## Protein content of human MRC-5 lung fibroblasts carrying an empty vector, in full glutamine medium [1-235 of 3525]

MRC-5 fibroblasts, a normal human fetal lung line, were transduced with an empty retroviral vector. These cells serve as the control for cells expressing MYC-ER(T2), a MYC fused to a modified estrogen receptor domain that becomes active when 4-hydroxytamoxifen is added. The control cells received 4-hydroxytamoxifen for 24 hours in normal glutamine-containing medium. They were then labelled with heavy lysine for 6 hours so that newly made protein could be told apart from existing protein, and both forms are counted together here.

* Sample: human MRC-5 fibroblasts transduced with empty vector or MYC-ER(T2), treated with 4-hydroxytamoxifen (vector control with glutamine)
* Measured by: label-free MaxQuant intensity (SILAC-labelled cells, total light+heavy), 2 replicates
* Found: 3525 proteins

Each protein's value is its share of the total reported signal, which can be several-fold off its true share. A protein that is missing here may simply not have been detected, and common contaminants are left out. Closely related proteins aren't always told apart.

gene,protein,share (%)
VIM,Vimentin,4.9
MYH9,Myosin-9,2.9
ACTG1,"Actin, cytoplasmic 2",2.4
GAPDH,Glyceraldehyde-3-phosphate dehydrogenase,1.9
AHNAK,Neuroblast differentiation-associated protein AHNAK,1.9
TUBA1B,Tubulin alpha-1B chain,1.7
HSP90AA1,Heat shock protein HSP 90-alpha,1.5
EEF1A1/EEF1A1P5,Elongation factor 1-alpha 1,1.4
ANXA2/ANXA2P2,Annexin A2,1.4
HSPA8,Heat shock cognate 71 kDa protein,1.1
PKM,Pyruvate kinase PKM,1.1
ENO1,Alpha-enolase,1
EEF2,Elongation factor 2,0.98
FLNA,Filamin-A,0.94
ANXA5,Annexin A5,0.84
TUBB4B,Tubulin beta-4B chain,0.84
H2AC14/H2AC12/H2AJ/…,Histone H2A type 1-J,0.77
HSP90B1,Endoplasmin,0.77
ANXA1,Annexin A1,0.76
ACTN4,Alpha-actinin-4,0.65
PFN1,Profilin-1,0.59
LDHA,L-lactate dehydrogenase A chain,0.58
CFL1,Cofilin-1,0.57
ACTN1,Alpha-actinin-1,0.54
EIF4A1,Eukaryotic initiation factor 4A-I,0.53
TAGLN,Transgelin,0.51
MSN,Moesin,0.49
PPIA,Peptidyl-prolyl cis-trans isomerase A,0.48
HSPA5,Endoplasmic reticulum chaperone BiP,0.48
YWHAZ,14-3-3 protein zeta/delta,0.47
TLN1,Talin-1,0.46
P4HB,Protein disulfide-isomerase,0.46
LMNA,Prelamin-A/C,0.45
ACTA2/ACTG2,"Actin, aortic smooth muscle",0.43
LDHB,L-lactate dehydrogenase B chain,0.42
VCP,Transitional endoplasmic reticulum ATPase,0.4
CLTC,Clathrin heavy chain 1,0.4
HSP90AB1,Heat shock protein HSP 90-beta,0.4
TUBB6,Tubulin beta-6 chain,0.39
RPLP2,Large ribosomal subunit protein P2,0.38
H2BC14/H2BC15/H2BC9/…,Histone H2B type 1-M,0.38
HNRNPA2B1,Heterogeneous nuclear ribonucleoproteins A2/B1,0.38
RPS27A/UBB/UBC,Ubiquitin-ribosomal protein eS31 fusion protein,0.38
RPS9,Small ribosomal subunit protein uS4,0.36
DYNC1H1,Cytoplasmic dynein 1 heavy chain 1,0.36
PLEC,Plectin,0.35
TPI1,Triosephosphate isomerase,0.35
TKT,Transketolase,0.34
YWHAE,14-3-3 protein epsilon,0.34
VCL,Vinculin,0.33
S100A6,Protein S100-A6,0.32
RPL4,Large ribosomal subunit protein uL4,0.32
CALR,Calreticulin,0.31
FLNB,Filamin-B,0.31
CALM3/CALM2/CALM1,Calmodulin-3,0.3
PDIA3,Protein disulfide-isomerase A3,0.29
MYL6,Myosin light polypeptide 6,0.29
RPS19,Small ribosomal subunit protein eS19,0.29
CALU,Calumenin,0.29
CLIC1,Chloride intracellular channel protein 1,0.28
YWHAQ,14-3-3 protein theta,0.28
CAP1,Adenylyl cyclase-associated protein 1,0.27
IQGAP1,Ras GTPase-activating-like protein IQGAP1,0.27
RPL10A,Large ribosomal subunit protein uL1,0.27
MYL12A/MYL12B,Myosin regulatory light chain 12A,0.27
TPM4,Tropomyosin alpha-4 chain,0.27
RPL3,Large ribosomal subunit protein uL3,0.26
NES,Nestin,0.26
RPS8,Small ribosomal subunit protein eS8,0.26
PRDX1,Peroxiredoxin-1,0.25
SERPINH1,Serpin H1,0.25
RPL7A,Large ribosomal subunit protein eL8,0.25
PGK1,Phosphoglycerate kinase 1,0.24
NPM1,Nucleophosmin,0.24
LGALS1,Galectin-1,0.24
FN1,Fibronectin,0.23
HNRNPA1/HNRNPA1L2,Heterogeneous nuclear ribonucleoprotein A1,0.23
ACLY,ATP-citrate synthase,0.23
RPLP0/RPLP0P6,Large ribosomal subunit protein uL10,0.22
H4C1,Histone H4,0.22
RPS7,Small ribosomal subunit protein eS7,0.22
GPI,Glucose-6-phosphate isomerase,0.22
RPLP1,Large ribosomal subunit protein P1,0.22
NCL,Nucleolin,0.21
TAGLN2,Transgelin-2,0.21
IPO5,Importin-5,0.21
COL6A3,Collagen alpha-3(VI) chain,0.21
PPIB,Peptidyl-prolyl cis-trans isomerase B,0.21
CCT8,T-complex protein 1 subunit theta,0.21
CCT5,T-complex protein 1 subunit epsilon,0.21
SPTAN1,"Spectrin alpha chain, non-erythrocytic 1",0.21
XRCC6,X-ray repair cross-complementing protein 6,0.2
NME2/NME2P1,Nucleoside diphosphate kinase B,0.2
RPL11,Large ribosomal subunit protein uL5,0.2
GSTP1,Glutathione S-transferase P,0.2
MAP4,Microtubule-associated protein 4,0.2
EEF1G,Elongation factor 1-gamma,0.19
SH3BGRL3,SH3 domain-binding glutamic acid-rich-like protein 3,0.19
RPS4X,"Small ribosomal subunit protein eS4, X isoform",0.19
CLIC4,Chloride intracellular channel protein 4,0.19
TXN,Thioredoxin,0.18
MAP1B,Microtubule-associated protein 1B,0.18
RPS3,Small ribosomal subunit protein uS3,0.18
RAB1A,Ras-related protein Rab-1A,0.18
RACK1,Small ribosomal subunit protein RACK1,0.18
YWHAB,14-3-3 protein beta/alpha,0.18
RPS6,Small ribosomal subunit protein eS6,0.18
RPL18,Large ribosomal subunit protein eL18,0.18
RPL7,Large ribosomal subunit protein uL30,0.18
GDI2,Rab GDP dissociation inhibitor beta,0.18
CCT3,T-complex protein 1 subunit gamma,0.18
RAN,GTP-binding nuclear protein Ran,0.17
TMSB10,Thymosin beta-10,0.17
CALD1,Caldesmon,0.17
PABPC1/PABPC3,Polyadenylate-binding protein 1,0.17
YWHAG,14-3-3 protein gamma,0.17
RPS10/RPS10P5,Small ribosomal subunit protein eS10,0.17
HNRNPU,Heterogeneous nuclear ribonucleoprotein U,0.17
RPL23A,Large ribosomal subunit protein uL23,0.17
TMSB4X,Thymosin beta-4,0.16
XRCC5,X-ray repair cross-complementing protein 5,0.16
SYNCRIP,Heterogeneous nuclear ribonucleoprotein Q,0.16
ALDOA,Fructose-bisphosphate aldolase A,0.16
PGAM1,Phosphoglycerate mutase 1,0.16
RPS16,Small ribosomal subunit protein uS9,0.16
MVP,Major vault protein,0.16
EIF5A/EIF5AL1/EIF5A2,Eukaryotic translation initiation factor 5A-1,0.15
H1-5,Histone H1.5,0.15
PRKDC,DNA-dependent protein kinase catalytic subunit,0.15
RRBP1,Ribosome-binding protein 1,0.15
TUBB,Tubulin beta chain,0.15
HNRNPC,Heterogeneous nuclear ribonucleoproteins C1/C2,0.15
RPSA,Small ribosomal subunit protein uS2,0.15
CCT6A,T-complex protein 1 subunit zeta,0.14
S100A10,Protein S100-A10,0.14
RPS21,Small ribosomal subunit protein eS21,0.14
HSPH1,Heat shock protein 105 kDa,0.14
STMN1,Stathmin,0.14
ARHGDIA,Rho GDP-dissociation inhibitor 1,0.14
RAB7A,Ras-related protein Rab-7a,0.14
RPL13,Large ribosomal subunit protein eL13,0.13
ANXA6,Annexin A6,0.13
RPS13,Small ribosomal subunit protein uS15,0.13
CCT2,T-complex protein 1 subunit beta,0.13
CKAP4,Cytoskeleton-associated protein 4,0.13
PLS3,Plastin-3,0.13
LRRC59,Leucine-rich repeat-containing protein 59,0.13
PTBP1,Polypyrimidine tract-binding protein 1,0.13
CAVIN1,Caveolae-associated protein 1,0.13
HNRNPD,Heterogeneous nuclear ribonucleoprotein D0,0.13
RPS2,Small ribosomal subunit protein uS5,0.13
EHD1,EH domain-containing protein 1,0.12
COPG1,Coatomer subunit gamma-1,0.12
RPS17,Small ribosomal subunit protein eS17,0.12
DHX9,ATP-dependent RNA helicase A,0.12
RPL5,Large ribosomal subunit protein uL18,0.12
HMGB1/HMGB1P1,High mobility group protein B1,0.12
RPS3A,Small ribosomal subunit protein eS1,0.12
ITGB1,Integrin beta-1,0.12
WDR1,WD repeat-containing protein 1,0.12
KPNB1,Importin subunit beta-1,0.12
S100A13,Protein S100-A13,0.12
CCT4,T-complex protein 1 subunit delta,0.12
CORO1C,Coronin-1C,0.12
UCHL1,Ubiquitin carboxyl-terminal hydrolase isozyme L1,0.12
TRIM28,Transcription intermediary factor 1-beta,0.12
HNRNPL,Heterogeneous nuclear ribonucleoprotein L,0.12
SPTBN1,"Spectrin beta chain, non-erythrocytic 1",0.12
HNRNPA3,Heterogeneous nuclear ribonucleoprotein A3,0.12
AKR1B1,Aldo-keto reductase family 1 member B1,0.12
HDLBP,Vigilin,0.12
PGD,"6-phosphogluconate dehydrogenase, decarboxylating",0.12
HNRNPK,Heterogeneous nuclear ribonucleoprotein K,0.12
VDAC1,Non-selective voltage-gated ion channel VDAC1,0.12
RPS5,Small ribosomal subunit protein uS7,0.11
TALDO1,Transaldolase,0.11
RPS24,Small ribosomal subunit protein eS24,0.11
FABP5,Fatty acid-binding protein 5,0.11
STIP1,Stress-induced-phosphoprotein 1,0.11
HSPE1,"10 kDa heat shock protein, mitochondrial",0.11
DDX5,Probable ATP-dependent RNA helicase DDX5,0.11
SEC61G,Protein transport protein Sec61 subunit gamma,0.11
GSN,Gelsolin,0.11
NACA,"Nascent polypeptide-associated complex subunit alpha, muscle-specific form",0.11
RPL6,Large ribosomal subunit protein eL6,0.11
DDX1,ATP-dependent RNA helicase DDX1,0.11
HSPA4,Heat shock 70 kDa protein 4,0.11
H1-2,Histone H1.2,0.11
RPS18,Small ribosomal subunit protein uS13,0.11
TPM3,Tropomyosin alpha-3 chain,0.11
S100A11,Protein S100-A11,0.1
RPL22,Large ribosomal subunit protein eL22,0.1
CAND1,Cullin-associated NEDD8-dissociated protein 1,0.1
RPS12,Small ribosomal subunit protein eS12,0.1
CCT7,T-complex protein 1 subunit eta,0.1
RPL27,Large ribosomal subunit protein eL27,0.1
VDAC2,Non-selective voltage-gated ion channel VDAC2,0.1
DDX21,Nucleolar RNA helicase 2,0.1
RPL10,Large ribosomal subunit protein uL16,0.099
RPL19,Large ribosomal subunit protein eL19,0.099
RANBP1,Ran-specific GTPase-activating protein,0.097
RPL17,Large ribosomal subunit protein uL22,0.097
NQO1,NAD(P)H dehydrogenase [quinone] 1,0.097
NAP1L1,Nucleosome assembly protein 1-like 1,0.097
PA2G4,Proliferation-associated protein 2G4,0.097
TCP1,T-complex protein 1 subunit alpha,0.095
SUB1,Activated RNA polymerase II transcriptional coactivator p15,0.095
SEPTIN7,Septin-7,0.095
FASN,Fatty acid synthase,0.094
DDX3X,ATP-dependent RNA helicase DDX3X,0.093
COPB1,Coatomer subunit beta,0.093
CNN3,Calponin-3,0.093
RPS11,Small ribosomal subunit protein uS17,0.092
LMNB1,Lamin-B1,0.092
EIF4G1,Eukaryotic translation initiation factor 4 gamma 1,0.091
RPL24,Large ribosomal subunit protein eL24,0.089
RCN1,Reticulocalbin-1,0.089
RPL35,Large ribosomal subunit protein uL29,0.089
PDIA4,Protein disulfide-isomerase A4,0.089
HNRNPM,Heterogeneous nuclear ribonucleoprotein M,0.088
NT5E,5'-nucleotidase,0.088
ACTR2,Actin-related protein 2,0.088
CDC37,Hsp90 co-chaperone Cdc37,0.088
HSPA1B/HSPA1A,Heat shock 70 kDa protein 1B,0.087
TPT1,Translationally-controlled tumor protein,0.087
EEF1B2,Elongation factor 1-beta,0.087
RPL15,Large ribosomal subunit protein eL15,0.086
SND1,Staphylococcal nuclease domain-containing protein 1,0.086
PSMC3,26S proteasome regulatory subunit 6A,0.086
MYOF,Myoferlin,0.085
EEF1D,Elongation factor 1-delta,0.085
UBA1,Ubiquitin-like modifier-activating enzyme 1,0.084
PFKP,"ATP-dependent 6-phosphofructokinase, platelet type",0.084
EIF4G2,Eukaryotic translation initiation factor 4 gamma 2,0.083
COPB2,Coatomer subunit beta',0.083

The most abundant proteins are cytoskeletal ones: vimentin, non-muscle myosin-9, cytoplasmic actin, tubulins and filamin-A. Glycolytic enzymes such as GAPDH, pyruvate kinase, enolase and lactate dehydrogenase A also rank highly, as do chaperones. Transgelin and smooth-muscle actin are present as well, which is typical of fibroblasts grown in serum, where many cells take on myofibroblast-like features.